Title: Pseudomonas aeruginosa PA14_57030, Putative membrane protein

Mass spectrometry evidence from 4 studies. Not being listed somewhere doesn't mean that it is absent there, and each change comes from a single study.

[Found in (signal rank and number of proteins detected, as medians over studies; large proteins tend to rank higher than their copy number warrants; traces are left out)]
* cultured cells | #1400 of 2700 (3 studies, 1000 to 1400)

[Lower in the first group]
* 6 h vs 1 h of growth, in Pseudomonas aeruginosa PA14 liquid cultures: 2× (n=4)
* 10 h vs 1 h of growth, in Pseudomonas aeruginosa PA14 liquid cultures: 1.5× (n=4)